## MOB4 (MOB-like protein phocein) in Homo sapiens [Q9Y3A3] (entries 1 to 276 of 553)

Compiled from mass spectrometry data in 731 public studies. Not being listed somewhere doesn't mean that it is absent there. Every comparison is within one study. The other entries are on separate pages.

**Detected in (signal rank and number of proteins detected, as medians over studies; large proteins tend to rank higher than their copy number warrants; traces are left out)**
* NB4 cells; rank 93 of 6000 (1 study)
* SKM-1 cells; rank 120 of 6000 (1 study)
* cultured cancer cells; rank 160 of 8300 (1 study)
* KG-1 cells; rank 130 of 6000 (1 study)
* RS4;11 cells; rank 140 of 5800 (1 study)
* PLB-985 cells; rank 140 of 5900 (1 study)
* HEL92.1.7 cells; rank 150 of 5800 (1 study)
* SK-N-BE(2) cells (Homo sapiens with Human alphaherpesvirus 3); rank 160 of 5600 (1 study)
* Kasumi-1 cells; rank 160 of 5900 (1 study)
* SIG-M5 cells; rank 160 of 5800 (1 study)
* KG-1a cells; rank 170 of 6000 (1 study)
* MM6 cells; rank 180 of 5900 (1 study)
* PL-21 cells; rank 190 of 5700 (1 study)
* EOL-1 cells; rank 190 of 5900 (1 study)
* ML-2 cells; rank 200 of 5800 (1 study)
* OCI-AML5 cells; rank 200 of 5900 (1 study)
* SD-1 cells; rank 200 of 5700 (1 study)
* iPSC-derived dopaminergic neurons; rank 260 of 8800 (1 study)
* UT-7 cells; rank 210 of 5900 (1 study)
* ME-1 cells; rank 210 of 5800 (1 study)
* SET-2 cells; rank 240 of 5900 (1 study)
* OCI-AML2 cells; rank 250 of 6100 (1 study)
* Mono-Mac-6 cells; rank 260 of 6000 (1 study)
* JeKo-1 cells; rank 260 of 5500 (1 study)
* colon mucosa; rank 320 of 3700 (2 studies, 200 to 430)
* memory T cells; rank 390 of 5500 (1 study)
* SW1463 cells; rank 510 of 8600 (1 study)
* naive T cells; rank 430 of 5400 (1 study)
* cardiac organoids; rank 490 of 5200 (2 studies, 67 to 920)
* synovial fibroblasts; rank 600 of 6000 (1 study)
* N/TERT keratinocytes; rank 670 of 4700 (1 study)
* bone marrow plasma cells; rank 840 of 5900 (1 study)
* embryoid bodies; rank 930 of 7200 (1 study)
* OCI-Ly1 cells; rank 1000 of 7900 (1 study)
* aortic endothelial cells; rank 890 of 6100 (2 studies, 200 to 1600)
* H460 cells; rank 950 of 6500 (1 study)
* VCaP cells; rank 940 of 6300 (2 studies, 160 to 1700)
* neural stem cells; rank 1100 of 8400 (2 studies, 1000 to 1200)
* low-density neutrophils; rank 720 of 3200 (1 study)
* iPSC-derived cardiomyocyte differentiation culture; rank 860 of 4400 (1 study)
* platelets; rank 800 of 3500 (5 studies, 470 to 930)
* peripheral blood mononuclear cells; rank 1100 of 5900 (2 studies, 420 to 1700)
* mammary xenograft tumor (Homo sapiens with Mus musculus); rank 1300 of 8100 (1 study)
* OE33 cells; rank 900 of 3700 (1 study)
* SK-N-BE(2) cells; rank 1200 of 6600 (2 studies, 140 to 2300)
* RPE1 cells; rank 1100 of 5100 (2 studies, 300 to 1900)
* U251 cells; rank 1200 of 5400 (3 studies, 650 to 2500)
* lymphoma cell lines; rank 1500 of 9100 (1 study)
* liver metastasis; rank 1300 of 7000 (1 study)
* AML blasts; rank 1200 of 5800 (2 studies, 590 to 1900)
* LPS141 cells; rank 1300 of 6600 (1 study)
* leukemic stem/progenitor cells; rank 1500 of 7800 (1 study)
* kidney organoids; rank 1000 of 3800 (2 studies, 200 to 1900)
* cardiac endothelial cells; rank 1500 of 8400 (1 study)
* liver endothelial cells; rank 1600 of 8400 (1 study)
* HMEC-1 cells; rank 1000 of 3300 (1 study)
* embryonic stem cells; rank 1600 of 8100 (4 studies, 240 to 4800)
* brain endothelial cells; rank 1600 of 8500 (1 study)
* lung endothelial cells; rank 1700 of 8500 (1 study)
* lentoid bodies; rank 1700 of 8700 (1 study)
* mobilized peripheral blood CD34+ cells; rank 1700 of 8300 (1 study)
* bone marrow mesenchymal stromal cells; rank 1300 of 4800 (2 studies, 670 to 1900)
* differentiated neural progenitor cells; rank 1400 of 5900 (1 study)
* choroid plexus organoids; rank 1500 of 6300 (1 study)
* cerebral organoids; rank 1500 of 6100 (7 studies, 56 to 2700)
* blood outgrowth endothelial cells; rank 1700 of 8300 (1 study)
* granulosa cells; rank 1400 of 5700 (1 study)
* CD4+ T cells; rank 1700 of 7700 (2 studies, 1400 to 2000)
* KURAMOCHI cells; rank 1400 of 5100 (1 study)
* iPSC-derived midbrain dopaminergic neurons; rank 1600 of 6800 (2 studies, 800 to 2400)
* frontal lobe; rank 1100 of 3000 (1 study)
* JHOC-5 cells; rank 1600 of 6900 (2 studies, 1600 to 1700)
* OCI-AML3 cells; rank 1400 of 5100 (2 studies, 260 to 2600)
* HEK293 Flp-In cells; rank 1800 of 8400 (1 study)
* CaOV3 cells; rank 1400 of 5000 (1 study)
* trophectoderm-like cells; rank 1900 of 8600 (1 study)
* H441 cells; rank 1800 of 7600 (3 studies, 1200 to 2300)
* neural progenitor cells; rank 1800 of 7500 (2 studies, 1700 to 1800)
* QH cells; rank 1200 of 3500 (1 study)
* endothelial colony forming cells; rank 1900 of 8300 (1 study)
* cholangiocytes; rank 1800 of 7500 (1 study)
* LX-2 cells; rank 1800 of 7300 (2 studies, 590 to 2900)
* organotypic epidermis; rank 1700 of 6700 (1 study)
* kidney endothelial cells; rank 1900 of 8500 (1 study)
* dermal fibroblasts; rank 1600 of 5800 (7 studies, 1400 to 2700)
* olfactory bulb; rank 1200 of 3000 (2 studies, 700 to 1600)
* HT-29 cells; rank 2000 of 9100 (3 studies, 1100 to 4100)
* skeletal muscle; rank 1400 of 4200 (5 studies, 1300 to 2200)
* left ventricle myocardium; rank 1100 of 2800 (1 study)
* colorectal tumor; rank 2100 of 10000 (1 study)
* colon cancer cells; rank 1700 of 6100 (1 study)
* patient-derived tumoroids; rank 1800 of 6600 (1 study)
* GAMG cells; rank 1800 of 6600 (1 study)
* IGROV1 cells; rank 1600 of 5200 (1 study)
* induced pluripotent stem cells; rank 2000 of 7700 (11 studies, middle half 1700 to 2200)
* iPSC-derived cardiomyocytes; rank 1800 of 6300 (4 studies, 400 to 2600)
* MFM223 and MDA-MB-231 cells; rank 1900 of 6900 (1 study)
* EA.hy926 cells; rank 2000 of 7900 (2 studies, 1700 to 2300)
* SW480 cells; rank 2000 of 7400 (4 studies, 1900 to 3300)
* HAP1 cells; rank 1900 of 7100 (9 studies, middle half 1900 to 2500)
* placenta barrier model; rank 2000 of 7000 (1 study)
* A2780 cells; rank 1800 of 6100 (4 studies, 1200 to 2200)
* iPSC-derived cardioids; rank 1600 of 4600 (1 study)
* AGS cells; rank 1700 of 5300 (3 studies, 1400 to 1700)
* interventricular septum; rank 1700 of 5400 (1 study)
* podocytes; rank 1300 of 2900 (1 study)
* Flp-In 293 cells; rank 2100 of 7700 (1 study)
* KM12C cells; rank 2000 of 6800 (1 study)
* DU145 cells; rank 1900 of 6200 (2 studies, 1600 to 2200)
* HEL cells; rank 1800 of 5500 (1 study)
* brainstem; rank 1500 of 4000 (1 study)
* T47D cells; rank 1900 of 5900 (3 studies, 1800 to 4400)
* Merkel cell carcinoma xenograft tumor (Homo sapiens with Mus musculus); rank 2500 of 11000 (1 study)
* KM12SM cells; rank 2000 of 6700 (1 study)
* KGN cells; rank 1600 of 4600 (2 studies, 380 to 2900)
* foreskin fibroblasts; rank 2100 of 7200 (1 study)
* pancreatic cancer cells; rank 2000 of 7000 (2 studies, 1900 to 2200)
* blood platelets; rank 1100 of 1900 (2 studies)
* HEK293 cells; rank 2000 of 7000 (30 studies, middle half 1700 to 2700)
* MM1 cells; rank 2000 of 6800 (3 studies, 170 to 2500)
* prostate cancer organoids; rank 2100 of 7100 (1 study)
* A431 cells; rank 2200 of 7900 (3 studies, 2000 to 4000)
* iPSC-derived neurons; rank 2100 of 7400 (4 studies, 990 to 2500)
* heart left ventricle; rank 1800 of 5500 (3 studies, 430 to 4100)
* hCMEC/D3 cells; rank 1800 of 5500 (2 studies, 1800 to 1900)
* iPSC-derived cortical neurons; rank 1800 of 5500 (2 studies, 1700 to 2000)
* MUTZ-3 cells; rank 1600 of 4200 (1 study)
* bile duct; rank 1700 of 4600 (1 study)
* AC16 cells; rank 2000 of 6500 (2 studies, 1200 to 2800)
* tonsil; rank 1800 of 5000 (1 study)
* iPSC-derived endothelial cells; rank 2100 of 6700 (1 study)
* glioblastoma cells; rank 2400 of 8700 (2 studies, 920 to 3800)
* SK-MEL-147 cells; rank 2300 of 8000 (1 study)
* gingival fibroblasts (Homo sapiens with Human alphaherpesvirus 1); rank 1800 of 5200 (1 study)
* U2OS cells; rank 2100 of 6600 (13 studies, middle half 1900 to 3100)
* chronic lymphocytic leukemia cells; rank 1600 of 4000 (2 studies, 1400 to 1800)
* SK-N-BE(2)-C cells; rank 1800 of 4700 (1 study)
* BLM cells; rank 2200 of 7700 (1 study)
* QBI-293 cells; rank 2100 of 7000 (1 study)
* HT-1080 cells; rank 2100 of 6600 (4 studies, 1300 to 2700)
* SW620 cells; rank 2100 of 6700 (4 studies, 1700 to 3200)
* skin organoid epidermis; rank 2200 of 7100 (1 study)
* MEG-01 cells; rank 2200 of 7300 (2 studies, 1700 to 2700)
* thoracic aorta; rank 2200 of 6800 (1 study)
* SaOS-2 cells; rank 2200 of 7000 (1 study)
* induced neurons; rank 2200 of 7000 (4 studies, 1400 to 4300)
* coronary artery endothelial cells; rank 1800 of 4700 (3 studies, 1800 to 2300)
* ovarian tumor; rank 2300 of 7700 (2 studies, 1400 to 3200)
* BE(2)-C cells; rank 2300 of 7400 (1 study)
* NCI-H1975 cells; rank 2400 of 7900 (1 study)
* MOLM-13 cells; rank 2300 of 7600 (2 studies, 220 to 4500)
* HUVEC; rank 2300 of 7500 (4 studies, 1300 to 3700)
* adrenal gland; rank 2100 of 6300 (3 studies, 1600 to 2200)
* iPSC-derived macrophages; rank 2000 of 5300 (3 studies, 1700 to 2600)
* cartilage chondrocytes; rank 1500 of 3100 (1 study)
* SK-MEL-2 cells; rank 2200 of 6600 (1 study)
* H1299 cells; rank 2300 of 7300 (3 studies, 1300 to 2800)
* RKO cells; rank 2100 of 5900 (5 studies, 1100 to 2900)
* Jurkat cells; rank 2200 of 6500 (14 studies, middle half 1600 to 2500)
* left ventricle; rank 2000 of 5300 (4 studies, 400 to 2100)
* cardiac fibroblasts; rank 1700 of 3900 (1 study)
* heart; rank 1800 of 4300 (2 studies, 1400 to 2200)
* A673 cells; rank 2100 of 5900 (2 studies, 2000 to 2300)
* OECM-1 cells; rank 2300 of 6700 (1 study)
* aortic smooth muscle cells; rank 2000 of 5300 (1 study)
* AML cells; rank 2200 of 6000 (3 studies, 620 to 2300)
* neutrophils; rank 1500 of 2900 (3 studies, 870 to 1700)
* mammary epithelial and breast cancer cell lines; rank 1800 of 4300 (1 study)
* pancreas; rank 1900 of 4500 (2 studies, 460 to 3300)
* skin fibroblasts; rank 1900 of 4500 (5 studies, 400 to 2500)
* RD cells (Homo sapiens with Enterovirus A71); rank 1400 of 2600 (1 study)
* induced hepatocytes; rank 2200 of 5900 (1 study)
* colorectal cancer organoids; rank 2200 of 6200 (3 studies, 1200 to 3400)
* iPS cells; rank 1800 of 3800 (4 studies, 1400 to 3400)
* ES-2 cells; rank 2000 of 4800 (1 study)
* NIH:OVCAR-3 cells; rank 2000 of 4900 (1 study)
* Huh7 cells; rank 2500 of 7600 (7 studies, 1500 to 3800)
* blood neutrophils; rank 1800 of 4000 (6 studies, 770 to 2300)
* melanoma cells; rank 2500 of 7400 (1 study)
* hTERT RPE-1 cells; rank 2500 of 7100 (3 studies, 1500 to 3200)
* 2-cell embryo; rank 2300 of 6100 (1 study)
* colorectal adenoma; rank 2300 of 6300 (2 studies, 1500 to 3100)
* bronchial epithelial cells (Homo sapiens with Severe acute respiratory syndrome-related coronavirus); rank 2200 of 5400 (1 study)
* MCF-7 cells; rank 2200 of 5900 (19 studies, middle half 1900 to 2600)
* SW1990 cells; rank 2500 of 7000 (1 study)
* HepG2 cells; rank 2400 of 6700 (15 studies, middle half 1700 to 3000)
* K562 cells; rank 2400 of 6900 (17 studies, middle half 2200 to 2900)
* NT2-D1 cells; rank 2000 of 4800 (1 study)
* NCI-H2030 cells; rank 2200 of 5600 (2 studies, 2000 to 2400)
* WM239A cells; rank 2500 of 7200 (1 study)
* OVSAHO cells; rank 2100 of 5000 (1 study)
* A549 cells (Homo sapiens with Influenza B virus); rank 2200 of 5300 (1 study)
* pancreatic stellate cells; rank 1900 of 4200 (1 study)
* cerebral cortex; rank 2200 of 5600 (3 studies, 2200 to 3000)
* transplanted colon organoids; rank 2400 of 6700 (1 study)
* MelJuSo cells; rank 2400 of 6700 (1 study)
* peripheral blood AML blasts; rank 2200 of 5500 (1 study)
* carotid atherosclerotic plaque; rank 2000 of 4400 (1 study)
* SH-SY5Y cells; rank 2600 of 7500 (10 studies, middle half 2000 to 3300)
* brain organoids (Homo sapiens with Oropouche virus); rank 2200 of 5200 (1 study)
* endothelial cells; rank 2000 of 4300 (1 study)
* brain microvascular endothelial cells; rank 2100 of 4900 (3 studies, 1800 to 2200)
* A375 cells; rank 2500 of 6800 (7 studies, 2100 to 5300)
* A549 cells; rank 2500 of 6700 (18 studies, middle half 2100 to 3400)
* patient-derived glioblastoma cells; rank 1900 of 4100 (1 study)
* intermediate monocytes; rank 1900 of 4100 (1 study)
* keratinocytes; rank 2000 of 4200 (3 studies, 1800 to 2900)
* HLE-B3 cells; rank 2100 of 4600 (1 study)
* U1 cells (Homo sapiens with Human immunodeficiency virus 1); rank 2500 of 6400 (1 study)
* HCT116 cells; rank 2400 of 6000 (17 studies, middle half 1800 to 2800)
* olfactory mucosa; rank 1800 of 3300 (1 study)
* monocyte-derived macrophages; rank 2000 of 4300 (7 studies, 620 to 2500)
* NCI-H1650 cells; rank 1800 of 3300 (1 study)
* HEK293T cells; rank 2400 of 6100 (26 studies, middle half 1800 to 3100)
* peripheral blood leukemia cells; rank 2300 of 5600 (3 studies)
* H226 cells; rank 1800 of 3100 (1 study)
* right atrial appendage; rank 2000 of 3900 (1 study)
* COR-L24 cells; rank 2900 of 8500 (1 study)
* pancreatic neuroendocrine neoplasm; rank 2600 of 7000 (1 study)
* HMy2.C1R cells; rank 2800 of 7700 (1 study)
* myocardium; rank 2400 of 6000 (1 study)
* skin mast cells; rank 1700 of 2900 (1 study)
* iPSC-derived microglia; rank 2600 of 6700 (2 studies, 1500 to 3700)
* SK-OV-3 cells; rank 2000 of 3900 (3 studies, 1400 to 2100)
* PC-3 cells; rank 2600 of 6900 (5 studies, 1900 to 2800)
* BT40 cells; rank 2200 of 4600 (1 study)
* pancreatic duct-like organoids; rank 2300 of 5200 (2 studies, 1900 to 2700)
* neuroepithelial stem cells; rank 1800 of 3200 (1 study)
* entorhinal cortex; rank 2200 of 4800 (1 study)
* medulloblastoma; rank 2800 of 7700 (2 studies, 2300 to 3300)
* KBM-7 cells; rank 2800 of 7500 (1 study)
* iPSC-derived astrocytes (Homo sapiens with JC polyomavirus); rank 2800 of 7600 (1 study)
* articular chondrocytes; rank 2700 of 7200 (1 study)
* thymus; rank 1800 of 3100 (1 study)
* head and neck squamous cell carcinoma tumor; rank 3100 of 9200 (1 study)
* T cells; rank 2100 of 4200 (4 studies, 1700 to 2200)
* bronchial epithelial cells; rank 2400 of 5500 (1 study)
* colon organoids; rank 2800 of 7500 (1 study)
* CD8+ CAR-T cells; rank 2600 of 6400 (1 study)
* T-REx-293 cells; rank 2700 of 7100 (2 studies, 1900 to 3500)
* U-937 cells; rank 2600 of 6400 (3 studies, 200 to 3100)
* LP-1 cells; rank 2900 of 8100 (1 study)
* Hs 578T cells; rank 2400 of 5500 (1 study)
* frontal cortex; rank 2100 of 4100 (3 studies, 1600 to 2500)
* sperm; rank 2300 of 5000 (4 studies, 2200 to 2700)
* circulating osteoprogenitor cells; rank 1800 of 2900 (1 study)
* THP-1 cells; rank 2500 of 5900 (12 studies, middle half 2100 to 2900)
* AsPC-1 cells; rank 2400 of 5300 (2 studies, 2100 to 2700)
* KARPAS-45 cells; rank 1900 of 3400 (1 study)
* HL-60 cells; rank 2500 of 5700 (3 studies, 67 to 3400)
* white matter; rank 2000 of 3600 (1 study)
* NCI-H292 cells; rank 2500 of 6000 (1 study)
* MDA-MB-468 cells; rank 2700 of 6700 (3 studies, 2000 to 2900)
* epidermis of skin equivalent; rank 2000 of 3700 (1 study)
* valve interstitial cells; rank 2900 of 7600 (1 study)
* germinal vesicle oocytes; rank 2600 of 6000 (1 study)
* Calu-3 cells; rank 2900 of 7400 (1 study)
* LUHMES cells; rank 2300 of 4700 (2 studies, 2000 to 2600)
* kidney; rank 1800 of 3000 (1 study)
* bronchial epithelial cells (Homo sapiens with Severe acute respiratory syndrome coronavirus 2); rank 2500 of 5400 (1 study)
* fibroblasts; rank 2800 of 6800 (5 studies, 1700 to 4400)
* bone marrow mesenchymal progenitor cells; rank 2000 of 3500 (1 study)
* MDA-MB-231 cells; rank 2500 of 5700 (23 studies, middle half 2000 to 3100)
* intestinal organoid monolayers (Homo sapiens with microbial community); rank 2700 of 6300 (1 study)
* Calu-3 cells (Homo sapiens with Severe acute respiratory syndrome coronavirus 2); rank 2900 of 7400 (3 studies, 1100 to 4200)
* cardiac microtissue; rank 1900 of 3300 (1 study)
* skeletal muscle myotubes; rank 2000 of 3400 (2 studies, 1700 to 2200)
* CA1 region of hippocampus; rank 2500 of 5300 (1 study)
* 293T cells; rank 2500 of 5400 (2 studies, 2000 to 2900)
* MOLT-16 cells; rank 2000 of 3400 (1 study)
* N/TERT-1 keratinocytes; rank 2800 of 6900 (1 study)
* Caco-2 cells; rank 2600 of 5700 (4 studies, 1900 to 3400)
* MCF10A cells; rank 2900 of 7200 (5 studies, 2300 to 4400)
* SiHa cells (Homo sapiens with Human papillomavirus type 16); rank 2100 of 3900 (1 study)
* BJ-5ta cells; rank 2700 of 6400 (1 study)
* parietal cortex; rank 2100 of 3700 (1 study)